**odhB Dihydrolipoyllysine-residue succinyltransferase component of 2-oxoglutarate dehydrogenase complex in Bordetella pertussis**

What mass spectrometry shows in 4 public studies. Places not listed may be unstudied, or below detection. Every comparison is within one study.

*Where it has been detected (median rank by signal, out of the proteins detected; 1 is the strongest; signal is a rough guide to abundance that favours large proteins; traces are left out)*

cultured cells — rank 45 of 1500 (4 studies, 19 to 140)

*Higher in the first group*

iron-depleted vs iron-replete medium, hfq mutant — Bordetella pertussis Tohama I cultured in Steiner-Scholte medium — 2.1-fold (n=4)

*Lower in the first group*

hfq deletion vs wild type, both in iron-replete medium — Bordetella pertussis Tohama I cultured in Steiner-Scholte medium — 2.3-fold (n=4)